## XP_005667153.1 – ras-related protein Rab-6A isoform X3, Sus scrofa

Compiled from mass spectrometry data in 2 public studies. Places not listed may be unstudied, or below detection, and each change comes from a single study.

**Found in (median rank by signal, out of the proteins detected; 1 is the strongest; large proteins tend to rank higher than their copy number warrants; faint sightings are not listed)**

heart  rank 640 of 1700 (1 study)
skeletal muscle  rank 710 of 2100 (1 study)
skeletal muscle (thigh)  rank 860 of 1700 (1 study)
skeletal muscle (upper arm)  rank 1100 of 1600 (1 study)